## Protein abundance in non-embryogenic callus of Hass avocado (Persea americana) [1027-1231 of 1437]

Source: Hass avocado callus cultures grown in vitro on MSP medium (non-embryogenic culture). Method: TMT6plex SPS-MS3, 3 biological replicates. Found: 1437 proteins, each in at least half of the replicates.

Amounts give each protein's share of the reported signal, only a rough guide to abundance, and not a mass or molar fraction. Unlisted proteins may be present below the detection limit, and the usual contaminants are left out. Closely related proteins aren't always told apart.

{"Id": "hassUN022354", "Protein name": "chloroplast outer envelope protein 37", "Amount (ppm)": 160}
{"Id": "UN010433_Accession01", "Protein name": "Plant invertase/pectin methylesterase inhibitor superfamily", "Amount (ppm)": 160}
{"Id": "PA10008427", "Protein name": "aldehyde dehydrogenase 6B2", "Amount (ppm)": 160}
{"Id": "FuEuUN026878", "Protein name": "Adenine nucleotide alpha hydrolases-like superfamily protein", "Amount (ppm)": 160}
{"Id": "hassUN040950", "Protein name": "Pyridine nucleotide-disulphide oxidoreductase family protein", "Amount (ppm)": 160}
{"Id": "drymUN001743", "Protein name": "methionine S-methyltransferase", "Amount (ppm)": 160}
{"Id": "AnLuUN008914", "Protein name": "microtubule-associated proteins 65-1", "Amount (ppm)": 160}
{"Id": "UN10316_Drymifolia", "Protein name": "calreticulin 3", "Amount (ppm)": 160}
{"Id": "FuEuUN008135", "Protein name": "Class II aminoacyl-tRNA and biotin synthetases superfamily protein", "Amount (ppm)": 160}
{"Id": "PA10009582", "Protein name": "eukaryotic translation initiation factor 2", "Amount (ppm)": 160}
{"Id": "AnLuUN004329", "Protein name": "transducin family protein / WD-40 repeat family protein", "Amount (ppm)": 160}
{"Id": "AnLuUN012208", "Protein name": "rotamase FKBP 1", "Amount (ppm)": 160}
{"Id": "hassUN010767", "Protein name": "SecY protein transport family protein", "Amount (ppm)": 160}
{"Id": "AnLuUN067168", "Protein name": "glutathione S-transferase THETA 1", "Amount (ppm)": 160}
{"Id": "hassUN024256", "Protein name": "methyl-CPG-binding domain 10", "Amount (ppm)": 160}
{"Id": "PA10028573", "Protein name": "FUNCTIONS IN: molecular_function unknown", "Amount (ppm)": 160}
{"Id": "DryUN35326", "Protein name": "ubiquitin 11", "Amount (ppm)": 160}
{"Id": "FuEuUN008887", "Protein name": "cytochrome P450, family 98, subfamily A, polypeptide 3", "Amount (ppm)": 150}
{"Id": "DryUN12952", "Protein name": "UDP-D-glucose/UDP-D-galactose 4-epimerase 5", "Amount (ppm)": 150}
{"Id": "DryUN19558", "Protein name": "eukaryotic translation initiation factor 3K", "Amount (ppm)": 150}
{"Id": "UN027722_Accession02", "Protein name": "Late embryogenesis abundant (LEA) hydroxyproline-rich glycoprotein family", "Amount (ppm)": 150}
{"Id": "TolUN054650", "Protein name": "Small nuclear ribonucleoprotein family protein", "Amount (ppm)": 150}
{"Id": "drymUN029086", "Protein name": "beta-ketoacyl reductase 1", "Amount (ppm)": 150}
{"Id": "drymUN021818", "Protein name": "phosphomannomutase", "Amount (ppm)": 150}
{"Id": "AnLuUN061318", "Protein name": "Thioesterase superfamily protein", "Amount (ppm)": 150}
{"Id": "FuEuUN011502", "Protein name": "heat shock protein 70", "Amount (ppm)": 150}
{"Id": "PA10022963", "Protein name": "Protein of unknown function (DUF1012)", "Amount (ppm)": 150}
{"Id": "UN03814_Drymifolia", "Protein name": "Translation initiation factor IF2/IF5", "Amount (ppm)": 150}
{"Id": "drymUN018963", "Protein name": "NAD(P)-binding Rossmann-fold superfamily protein", "Amount (ppm)": 150}
{"Id": "TolUN025001", "Protein name": "translocase of outer membrane 20 kDa subunit 3", "Amount (ppm)": 150}
{"Id": "drymUN006935", "Protein name": "L-O-methylthreonine resistant 1", "Amount (ppm)": 150}
{"Id": "drymUN019750", "Protein name": "Co-chaperone GrpE family protein", "Amount (ppm)": 150}
{"Id": "AnLuUN009351", "Protein name": "catalytics", "Amount (ppm)": 150}
{"Id": "drymUN028060", "Protein name": "ADP-ribosylation factor 3", "Amount (ppm)": 150}
{"Id": "UN000290_Accession02", "Protein name": "nucleoporin 155", "Amount (ppm)": 150}
{"Id": "SusUN009885", "Protein name": "eukaryotic initiation factor 4A-III", "Amount (ppm)": 150}
{"Id": "drymUN012919", "Protein name": "Copine (Calcium-dependent phospholipid-binding protein) family", "Amount (ppm)": 150}
{"Id": "UN00479_Drymifolia", "Protein name": "Calcium-binding EF hand family protein", "Amount (ppm)": 150}
{"Id": "drymUN007345", "Protein name": "O-Glycosyl hydrolases family 17 protein", "Amount (ppm)": 150}
{"Id": "PA10013769_Hass", "Protein name": "ARM repeat superfamily protein", "Amount (ppm)": 140}
{"Id": "AnLuUN006295", "Protein name": "Phosphoglycerate mutase-like family protein", "Amount (ppm)": 140}
{"Id": "drymUN001339", "Protein name": "villin 2", "Amount (ppm)": 140}
{"Id": "FuEuUN022958", "Protein name": "RAB GTPASE HOMOLOG B18", "Amount (ppm)": 140}
{"Id": "AnLuUN039731", "Protein name": "Ribosomal protein L1p/L10e family", "Amount (ppm)": 140}
{"Id": "AnLuUN034033", "Protein name": "Actin-like ATPase superfamily protein", "Amount (ppm)": 140}
{"Id": "PA10003761_Hass", "Protein name": "Chalcone-flavanone isomerase family protein", "Amount (ppm)": 140}
{"Id": "drymUN049471", "Protein name": "Protein of unknown function (DUF674)", "Amount (ppm)": 140}
{"Id": "DryUN09607", "Protein name": "unknown protein", "Amount (ppm)": 140}
{"Id": "PA10001317_Hass", "Protein name": "Dihydrolipoamide acetyltransferase, long form protein", "Amount (ppm)": 140}
{"Id": "drymUN016183", "Protein name": "serine carboxypeptidase-like 29", "Amount (ppm)": 140}
{"Id": "AnLuUN000884", "Protein name": "Protein of unknown function (DUF3414)", "Amount (ppm)": 140}
{"Id": "PA10004252", "Protein name": "spermidine synthase 1", "Amount (ppm)": 140}
{"Id": "DryUN05725", "Protein name": "isopropyl malate isomerase large subunit 1", "Amount (ppm)": 140}
{"Id": "AnLuUN010716", "Protein name": "vacuolar sorting receptor homolog 1", "Amount (ppm)": 140}
{"Id": "AnLuUN045742", "Protein name": "pfkB-like carbohydrate kinase family protein", "Amount (ppm)": 140}
{"Id": "FuEuUN011516", "Protein name": "protein-protein interaction regulator family protein", "Amount (ppm)": 140}
{"Id": "DryUN04713", "Protein name": "cytosolic enolase", "Amount (ppm)": 140}
{"Id": "DryUN00175", "Protein name": "autoinhibited Ca2+-ATPase 1", "Amount (ppm)": 140}
{"Id": "AnLuUN046042", "Protein name": "vacuolar ATP synthase subunit D (VATD) / V-ATPase D subunit / vacuolar proton pump D subunit (VATPD)", "Amount (ppm)": 140}
{"Id": "AnLuUN033834", "Protein name": "GroES-like zinc-binding alcohol dehydrogenase family protein", "Amount (ppm)": 140}
{"Id": "AnLuUN041815", "Protein name": "pfkB-like carbohydrate kinase family protein", "Amount (ppm)": 130}
{"Id": "drymUN006080", "Protein name": "Protein of unknown function (DUF544)", "Amount (ppm)": 130}
{"Id": "DryUN30534", "Protein name": "", "Amount (ppm)": 130}
{"Id": "AnLuUN034612", "Protein name": "serine hydroxymethyltransferase 3", "Amount (ppm)": 130}
{"Id": "PA10009168_Hass", "Protein name": "translocon at the outer envelope membrane of chloroplasts 75-III", "Amount (ppm)": 130}
{"Id": "drymUN007099", "Protein name": "DNAJ heat shock N-terminal domain-containing protein", "Amount (ppm)": 130}
{"Id": "AnLuUN063567", "Protein name": "unknown protein", "Amount (ppm)": 130}
{"Id": "hassUN026326", "Protein name": "ureidoglycine aminohydrolase", "Amount (ppm)": 130}
{"Id": "hassUN040478", "Protein name": "Thioredoxin superfamily protein", "Amount (ppm)": 130}
{"Id": "TolUN005597", "Protein name": "Pyruvate kinase family protein", "Amount (ppm)": 130}
{"Id": "hassUN004167", "Protein name": "prolyl oligopeptidase family protein", "Amount (ppm)": 130}
{"Id": "PA10033553", "Protein name": "Tetratricopeptide repeat (TPR)-like superfamily protein", "Amount (ppm)": 130}
{"Id": "PA10023816", "Protein name": "nudix hydrolase homolog 16", "Amount (ppm)": 130}
{"Id": "PA10002509", "Protein name": "aconitase 3", "Amount (ppm)": 130}
{"Id": "DryUN18345", "Protein name": "vesicle-associated membrane protein 721", "Amount (ppm)": 130}
{"Id": "drymUN006233", "Protein name": "acyl-CoA oxidase 3", "Amount (ppm)": 130}
{"Id": "DryUN22065", "Protein name": "beta-6 tubulin", "Amount (ppm)": 130}
{"Id": "TolUN022625", "Protein name": "mago nashi family protein", "Amount (ppm)": 130}
{"Id": "DryUN03236", "Protein name": "aspartate kinase 3", "Amount (ppm)": 130}
{"Id": "AnLuUN060345", "Protein name": "Phosphoribosyltransferase family protein", "Amount (ppm)": 130}
{"Id": "AnLuUN057352", "Protein name": "S-formylglutathione hydrolase", "Amount (ppm)": 130}
{"Id": "drymUN012992", "Protein name": "adenine nucleotide transporter 1", "Amount (ppm)": 130}
{"Id": "UN03199_Drymifolia", "Protein name": "Basic-leucine zipper (bZIP) transcription factor family protein", "Amount (ppm)": 130}
{"Id": "hassUN033742", "Protein name": "S15/NS1, RNA-binding protein", "Amount (ppm)": 130}
{"Id": "hassUN013742", "Protein name": "arginine biosynthesis protein ArgJ family", "Amount (ppm)": 130}
{"Id": "DryUN15547", "Protein name": "xyloglucan endotransglucosylase/hydrolase 5", "Amount (ppm)": 130}
{"Id": "UN015832_Accession01", "Protein name": "homoserine kinase", "Amount (ppm)": 130}
{"Id": "SusUN001094", "Protein name": "Sec23/Sec24 protein transport family protein", "Amount (ppm)": 130}
{"Id": "AnLuUN041093", "Protein name": "CTC-interacting domain 11", "Amount (ppm)": 130}
{"Id": "FuEuUN010760", "Protein name": "cytochrome P450, family 93, subfamily D, polypeptide 1", "Amount (ppm)": 130}
{"Id": "hassUN036398", "Protein name": "Ribose 5-phosphate isomerase, type A protein", "Amount (ppm)": 120}
{"Id": "drymUN029495", "Protein name": "Ras-related small GTP-binding family protein", "Amount (ppm)": 120}
{"Id": "FuEuUN013714", "Protein name": "glucose-6-phosphate/phosphate translocator 2", "Amount (ppm)": 120}
{"Id": "SusUN049930", "Protein name": "", "Amount (ppm)": 120}
{"Id": "FuEuUN021440", "Protein name": "DNA-damage-repair/toleration protein (DRT102)", "Amount (ppm)": 120}
{"Id": "SusUN000986", "Protein name": "ATP binding", "Amount (ppm)": 120}
{"Id": "AnLuUN003219", "Protein name": "oxophytodienoate-reductase 3", "Amount (ppm)": 120}
{"Id": "DryUN13277", "Protein name": "RAB GTPase homolog G3A", "Amount (ppm)": 120}
{"Id": "AnLuUN015734", "Protein name": "translocon at the outer membrane of chloroplasts 64-III", "Amount (ppm)": 120}
{"Id": "DryUN31248", "Protein name": "Calcium-dependent lipid-binding (CaLB domain) family protein", "Amount (ppm)": 120}
{"Id": "drymUN007410", "Protein name": "pyridoxin (pyrodoxamine) 5'-phosphate oxidase", "Amount (ppm)": 120}
{"Id": "PA10019254", "Protein name": "isopentenyl diphosphate isomerase 1", "Amount (ppm)": 120}
{"Id": "DryUN18700", "Protein name": "purin-rich alpha 1", "Amount (ppm)": 120}
{"Id": "PA10005774_Hass", "Protein name": "Pre-mRNA-processing-splicing factor", "Amount (ppm)": 120}
{"Id": "hassUN035389", "Protein name": "2-oxoglutarate (2OG) and Fe(II)-dependent oxygenase superfamily protein", "Amount (ppm)": 120}
{"Id": "hassUN011712", "Protein name": "regulatory particle triple-A ATPase 4A", "Amount (ppm)": 120}
{"Id": "FuEuUN012428", "Protein name": "FASCICLIN-like arabinogalactan protein 8", "Amount (ppm)": 120}
{"Id": "AnLuUN011464", "Protein name": "RNAse l inhibitor protein 2", "Amount (ppm)": 120}
{"Id": "UN010386_Accession01", "Protein name": "glyceraldehyde-3-phosphate dehydrogenase of plastid 1", "Amount (ppm)": 120}
{"Id": "drymUN023262", "Protein name": "HAL3-like protein A", "Amount (ppm)": 120}
{"Id": "hassUN056288", "Protein name": "MIF4G domain-containing protein / MA3 domain-containing protein", "Amount (ppm)": 120}
{"Id": "AnLuUN002840", "Protein name": "Transducin/WD40 repeat-like superfamily protein", "Amount (ppm)": 120}
{"Id": "AnLuUN030130", "Protein name": "Auxin-responsive GH3 family protein", "Amount (ppm)": 110}
{"Id": "AnLuUN037545", "Protein name": "O-Glycosyl hydrolases family 17 protein", "Amount (ppm)": 110}
{"Id": "FuEuUN001938", "Protein name": "ARM repeat superfamily protein", "Amount (ppm)": 110}
{"Id": "UN21914_Drymifolia", "Protein name": "Ribosomal protein L6 family", "Amount (ppm)": 110}
{"Id": "SusUN085575", "Protein name": "SKU5 similar 17", "Amount (ppm)": 110}
{"Id": "drymUN013879", "Protein name": "Tetratricopeptide repeat (TPR)-like superfamily protein", "Amount (ppm)": 110}
{"Id": "PA10007097_Hass", "Protein name": "gamma-glutamyl hydrolase 2", "Amount (ppm)": 110}
{"Id": "PA10028736", "Protein name": "Phosphoribulokinase / Uridine kinase family", "Amount (ppm)": 110}
{"Id": "FuEuUN005355", "Protein name": "Glutamyl/glutaminyl-tRNA synthetase, class Ic", "Amount (ppm)": 110}
{"Id": "AnLuUN025078", "Protein name": "FRIGIDA-like protein", "Amount (ppm)": 110}
{"Id": "hassUN065545", "Protein name": "poly(A) binding protein 2", "Amount (ppm)": 110}
{"Id": "hassUN014773", "Protein name": "alpha/beta-Hydrolases superfamily protein", "Amount (ppm)": 110}
{"Id": "drymUN007368", "Protein name": "ARF-GAP domain 6", "Amount (ppm)": 110}
{"Id": "DryUN16572", "Protein name": "RNA-binding (RRM/RBD/RNP motifs) family protein", "Amount (ppm)": 110}
{"Id": "FuEuUN031958", "Protein name": "HIS triad family protein 3", "Amount (ppm)": 110}
{"Id": "drymUN002475", "Protein name": "nuclear pore complex protein-related", "Amount (ppm)": 110}
{"Id": "drymUN010804", "Protein name": "recA DNA recombination family protein", "Amount (ppm)": 110}
{"Id": "AnLuUN041792", "Protein name": "receptor-like protein kinase 1", "Amount (ppm)": 110}
{"Id": "drymUN018286", "Protein name": "decapping 2", "Amount (ppm)": 110}
{"Id": "UN000004_Accession01", "Protein name": "ubiquitin-protein ligase 1", "Amount (ppm)": 110}
{"Id": "PA10011997_Hass", "Protein name": "Transducin/WD40 repeat-like superfamily protein", "Amount (ppm)": 110}
{"Id": "drymUN000110", "Protein name": "protein kinases", "Amount (ppm)": 110}
{"Id": "hassUN014234", "Protein name": "cinnamate-4-hydroxylase", "Amount (ppm)": 110}
{"Id": "FuEuUN005681", "Protein name": "DEAD box RNA helicase (PRH75)", "Amount (ppm)": 110}
{"Id": "drymUN035976", "Protein name": "Ribosomal protein L22p/L17e family protein", "Amount (ppm)": 110}
{"Id": "drymUN011857", "Protein name": "Octicosapeptide/Phox/Bem1p family protein", "Amount (ppm)": 110}
{"Id": "SusUN005568", "Protein name": "glyoxal oxidase-related protein", "Amount (ppm)": 110}
{"Id": "drymUN002510", "Protein name": "acetyl Co-enzyme a carboxylase carboxyltransferase alpha subunit", "Amount (ppm)": 110}
{"Id": "AnLuUN009442", "Protein name": "KH domain-containing protein", "Amount (ppm)": 110}
{"Id": "drymUN014503", "Protein name": "Dihydrolipoamide succinyltransferase", "Amount (ppm)": 110}
{"Id": "DryUN08148", "Protein name": "carbamoyl phosphate synthetase A", "Amount (ppm)": 110}
{"Id": "drymUN002699", "Protein name": "minichromosome maintenance (MCM2/3/5) family protein", "Amount (ppm)": 110}
{"Id": "DryUN07216", "Protein name": "Pyridoxal phosphate (PLP)-dependent transferases superfamily protein", "Amount (ppm)": 110}
{"Id": "FuEuUN004623", "Protein name": "minichromosome maintenance (MCM2/3/5) family protein", "Amount (ppm)": 110}
{"Id": "AnLuUN025903", "Protein name": "early nodulin-like protein 1", "Amount (ppm)": 110}
{"Id": "AnLuUN069644", "Protein name": "Trm112p-like protein", "Amount (ppm)": 110}
{"Id": "drymUN024337", "Protein name": "N-terminal nucleophile aminohydrolases (Ntn hydrolases) superfamily protein", "Amount (ppm)": 100}
{"Id": "DryUN01106", "Protein name": "structural constituent of nuclear pore", "Amount (ppm)": 100}
{"Id": "hassUN000063", "Protein name": "HOPM interactor 7", "Amount (ppm)": 100}
{"Id": "hassUN040193", "Protein name": "RmlC-like cupins superfamily protein", "Amount (ppm)": 100}
{"Id": "drymUN021352", "Protein name": "", "Amount (ppm)": 100}
{"Id": "hassUN016354", "Protein name": "glycosyl hydrolase family 81 protein", "Amount (ppm)": 100}
{"Id": "hassUN036303", "Protein name": "histone H2A 2", "Amount (ppm)": 100}
{"Id": "hassUN019461", "Protein name": "enoyl-CoA hydratase/isomerase D", "Amount (ppm)": 100}
{"Id": "DryUN23571", "Protein name": "P-loop containing nucleoside triphosphate hydrolases superfamily protein", "Amount (ppm)": 100}
{"Id": "AnLuUN012583", "Protein name": "respiratory burst oxidase homolog B", "Amount (ppm)": 100}
{"Id": "TolUN014395", "Protein name": "chorismate mutase 3", "Amount (ppm)": 100}
{"Id": "hassUN005288", "Protein name": "NAD(P)-binding Rossmann-fold superfamily protein", "Amount (ppm)": 100}
{"Id": "drymUN011442", "Protein name": "Protein kinase superfamily protein", "Amount (ppm)": 100}
{"Id": "AnLuUN024458", "Protein name": "putative mitochondrial RNA helicase 2", "Amount (ppm)": 100}
{"Id": "AnLuUN005820", "Protein name": "Calcium-binding EF hand family protein", "Amount (ppm)": 100}
{"Id": "AnLuUN083308", "Protein name": "NAD(P)-linked oxidoreductase superfamily protein", "Amount (ppm)": 99}
{"Id": "AnLuUN001927", "Protein name": "cleavage and polyadenylation specificity factor 160", "Amount (ppm)": 99}
{"Id": "PA10004314", "Protein name": "Pseudouridine synthase/archaeosine transglycosylase-like family protein", "Amount (ppm)": 98}
{"Id": "PA10015083", "Protein name": "P-loop containing nucleoside triphosphate hydrolases superfamily protein", "Amount (ppm)": 98}
{"Id": "hassUN002767", "Protein name": "LETM1-like protein", "Amount (ppm)": 97}
{"Id": "PA10017442", "Protein name": "Leucine-rich repeat protein kinase family protein", "Amount (ppm)": 97}
{"Id": "DryUN06505", "Protein name": "DEA(D/H)-box RNA helicase family protein", "Amount (ppm)": 96}
{"Id": "AnLuUN024362", "Protein name": "P-loop containing nucleoside triphosphate hydrolases superfamily protein", "Amount (ppm)": 95}
{"Id": "hassUN001033", "Protein name": "", "Amount (ppm)": 95}
{"Id": "hassUN042346", "Protein name": "Ribosomal protein S5 family protein", "Amount (ppm)": 95}
{"Id": "SusUN008275", "Protein name": "Glycine cleavage T-protein family", "Amount (ppm)": 95}
{"Id": "FuEuUN009424", "Protein name": "allene oxide synthase", "Amount (ppm)": 95}
{"Id": "DryUN28563", "Protein name": "HSP20-like chaperones superfamily protein", "Amount (ppm)": 95}
{"Id": "AnLuUN051854", "Protein name": "unknown protein", "Amount (ppm)": 95}
{"Id": "drymUN013543", "Protein name": "eukaryotic translation initiation factor 4A1", "Amount (ppm)": 94}
{"Id": "PA10012657", "Protein name": "", "Amount (ppm)": 94}
{"Id": "AnLuUN001922", "Protein name": "peroxisomal ABC transporter 1", "Amount (ppm)": 94}
{"Id": "drymUN021170", "Protein name": "plastid transcriptionally active 4", "Amount (ppm)": 93}
{"Id": "FuEuUN019464", "Protein name": "farnesyl diphosphate synthase 1", "Amount (ppm)": 93}
{"Id": "DryUN10257", "Protein name": "Peroxidase superfamily protein", "Amount (ppm)": 92}
{"Id": "drymUN000284", "Protein name": "Transducin/WD40 repeat-like superfamily protein", "Amount (ppm)": 92}
{"Id": "AnLuUN074724", "Protein name": "appr-1-p processing enzyme family protein", "Amount (ppm)": 92}
{"Id": "drymUN007724", "Protein name": "Galactose oxidase/kelch repeat superfamily protein", "Amount (ppm)": 91}
{"Id": "DryUN04131", "Protein name": "Glycinamide ribonucleotide (GAR) synthetase", "Amount (ppm)": 91}
{"Id": "AnLuUN045000", "Protein name": "carbonic anhydrase 2", "Amount (ppm)": 91}
{"Id": "drymUN018469", "Protein name": "glucuronokinase G", "Amount (ppm)": 91}
{"Id": "drymUN013382", "Protein name": "ADP glucose pyrophosphorylase large subunit 1", "Amount (ppm)": 90}
{"Id": "PA10010829_Hass", "Protein name": "S-adenosyl-L-methionine-dependent methyltransferases superfamily protein", "Amount (ppm)": 90}
{"Id": "drymUN032216", "Protein name": "ABI3-interacting protein 3", "Amount (ppm)": 90}
{"Id": "drymUN012699", "Protein name": "unknown protein", "Amount (ppm)": 89}
{"Id": "AnLuUN002411", "Protein name": "golgi alpha-mannosidase II", "Amount (ppm)": 88}
{"Id": "hassUN025720", "Protein name": "HXXXD-type acyl-transferase family protein", "Amount (ppm)": 88}
{"Id": "PA10027600_Hass", "Protein name": "Tetratricopeptide repeat (TPR)-like superfamily protein", "Amount (ppm)": 87}
{"Id": "DryUN30127", "Protein name": "NAD(P)-binding Rossmann-fold superfamily protein", "Amount (ppm)": 86}
{"Id": "hassUN026520", "Protein name": "pinoresinol reductase 1", "Amount (ppm)": 86}
{"Id": "UN013327_Accession01", "Protein name": "mevalonate kinase", "Amount (ppm)": 85}
{"Id": "hassUN012516", "Protein name": "ADP glucose pyrophosphorylase 1", "Amount (ppm)": 85}
{"Id": "drymUN033949", "Protein name": "prefoldin 2", "Amount (ppm)": 85}
{"Id": "AnLuUN027752", "Protein name": "Tubulin/FtsZ family protein", "Amount (ppm)": 85}
{"Id": "drymUN000603", "Protein name": "Structural maintenance of chromosomes (SMC) family protein", "Amount (ppm)": 84}
{"Id": "drymUN000870", "Protein name": "ARM repeat superfamily protein", "Amount (ppm)": 84}
{"Id": "FuEuUN016800", "Protein name": "calcium-binding EF hand family protein", "Amount (ppm)": 84}